## Arabidopsis thaliana G6PD2 Glucose-6-phosphate 1-dehydrogenase 2, chloroplastic [Q9FY99]

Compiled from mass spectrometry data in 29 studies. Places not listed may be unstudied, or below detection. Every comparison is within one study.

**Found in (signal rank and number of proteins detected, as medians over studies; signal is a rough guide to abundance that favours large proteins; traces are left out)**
  cell suspension culture	no. 330 of 4800 (1 study)
  cultured cells	no. 740 of 3500 (3 studies, 580 to 1300)
  root	no. 1100 of 5700 (6 studies, 540 to 2300)
  whole plant	no. 1100 of 4900 (3 studies, 520 to 6600)
  seedling	no. 1300 of 4300 (10 studies, middle half 1000 to 1700)
  seed	no. 2400 of 7800 (1 study)
  shoot	no. 2000 of 5200 (4 studies, 990 to 2900)
  mature pollen	no. 1900 of 3700 (1 study)
  leaf	no. 2500 of 4300 (1 study)

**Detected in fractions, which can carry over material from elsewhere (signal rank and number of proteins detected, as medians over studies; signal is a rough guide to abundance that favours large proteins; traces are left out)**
  cell suspension culture, soluble fraction	no. 580 of 6000 (1 study)
  cultured cells, clathrin-coated vesicles	no. 620 of 3400 (1 study)

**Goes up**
  clpc1 mutant vs wild type — seedlings of Arabidopsis thaliana Col-0 — 2.9-fold (n=3)
  gun1-101 clpc1 double mutant (20 days) vs wild type (11 days) — seedlings of Arabidopsis thaliana Col-0 — 4-fold (n=3)
  proUBQ10::sfGFP-MfnG (OMY-producing) vs wild type — shoots of 14-day-old Arabidopsis thaliana seedlings grown on MS Gelzan plates — 1.6-fold (n=3)

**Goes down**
  carbon starvation vs control with carbon — Arabidopsis thaliana Col-0 plants — 1.7-fold (n=4)
  carbon starvation vs control with carbon, in atg7 knockout — Arabidopsis thaliana plants — 1.6-fold (n=4)
  nitrogen starvation vs control with nitrogen, in atg7 knockout — Arabidopsis thaliana plants — 1.5-fold (n=4)